== Cer 18:1;O2/20:0;O ==

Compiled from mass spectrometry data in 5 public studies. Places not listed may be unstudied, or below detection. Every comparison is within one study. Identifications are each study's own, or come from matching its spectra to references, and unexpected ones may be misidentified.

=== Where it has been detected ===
• blood plasma (Homo sapiens)	2 studies
• stool (Homo sapiens)	1 study
• feces (Homo sapiens)	1 study
• ear skin (Mus musculus)	1 study

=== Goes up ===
• Spade vs wild type at 8 weeks — ear skin of mice at 8 weeks of age — 4.2-fold (n=4)
• Spade vs wild type at 10 weeks — ear skin of mice at 10 weeks of age — 5.8-fold (n=3)